# Cytochrome bo(3) ubiquinol oxidase subunit 1 (cyoB) in Pseudomonas putida [Q88PN6]

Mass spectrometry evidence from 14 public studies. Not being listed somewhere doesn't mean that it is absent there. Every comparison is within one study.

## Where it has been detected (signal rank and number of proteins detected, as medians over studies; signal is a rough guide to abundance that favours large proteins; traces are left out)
cultured cells  #390 of 2000 (14 studies, middle half 360 to 510)

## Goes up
gacA deletion vs parent strain, in engineered Pseudomonas putida KT2440 strain 2162 cells: 1.6-fold (n=4)
L-malate added to D-alanine vs D-alanine alone, in engineered Pseudomonas putida KT2440 strain grown in M9 minimal medium: 1.9-fold (n=3)
acetate vs glucose as carbon source, in Pseudomonas putida KT2440 wild-type strain cultures: 1.9-fold (n=3)
glucose with acetate vs glucose alone, in Pseudomonas putida KT2440 wild-type strain cultures: 2.9-fold (n=3)
high sugar mixture vs glucose minimal medium, evolved strain LSM1, in cells of engineered Pseudomonas putida KT2440 strains: 1.8-fold (n=4)
acetate vs glucose as sole carbon source, in rhamnolipid-producing Pseudomonas putida JAG1 (KT2440 derivative) cells grown in M9 mineral medium: 2.7-fold (n=5)

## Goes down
0.5 g/L isoprenol vs glucose, in Pseudomonas putida KT2440 wild-type cells carrying plasmid pTE518: 1.9-fold (n=2)
1 g/L isoprenol vs glucose, in Pseudomonas putida KT2440 wild-type cells carrying plasmid pTE518: 3.4-fold (n=2)
2 g/L isoprenol vs glucose, in Pseudomonas putida KT2440 wild-type cells carrying plasmid pTE518: 2.2-fold (n=2)
CRISPRi of PP_0812, PP_1769 vs control strain, in Pseudomonas putida KT2440 isoprenol-producing CRISPRi strains: 2.3-fold (n=3)
CRISPRi of PP_0812, PP_4189 vs control strain, in Pseudomonas putida KT2440 isoprenol-producing CRISPRi strains: 9.1-fold (n=3)
CRISPRi of PP_0813, PP_0814, PP_1769 vs control strain, in Pseudomonas putida KT2440 isoprenol-producing CRISPRi strains: 6.2-fold (n=3)
CRISPRi PP_0368+PP_0528+PP_0812 vs control strain, in Pseudomonas putida KT2440 CRISPRi strains engineered for isoprenol production: quantified only in control (n=3)
CRISPRi PP_0368+PP_0751+PP_0812+PP_0815 vs control strain, in Pseudomonas putida KT2440 CRISPRi strains engineered for isoprenol production: 3.8-fold (n=3)
CRISPRi PP_0368+PP_0751+PP_0812 vs control strain, in Pseudomonas putida KT2440 CRISPRi strains engineered for isoprenol production: 120-fold (n=3)
CRISPRi PP_0368+PP_0751+PP_0813 vs control strain, in Pseudomonas putida KT2440 CRISPRi strains engineered for isoprenol production: 11-fold (n=3); this study has 13 more such comparisons